Title: Rattus norvegicus Phosphatidylethanolamine binding protein 4 (Pebp4)

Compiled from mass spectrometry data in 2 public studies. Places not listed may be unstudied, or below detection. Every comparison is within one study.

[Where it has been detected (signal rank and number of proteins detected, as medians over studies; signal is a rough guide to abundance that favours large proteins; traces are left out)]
• spermatids  #1500 of 4200 (1 study)
• spermatocytes  #1600 of 4300 (1 study)

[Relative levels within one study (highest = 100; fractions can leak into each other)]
• testis 100

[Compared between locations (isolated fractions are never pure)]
• testis vs kidney [Rattus norvegicus]: quantified only in testis (n=4)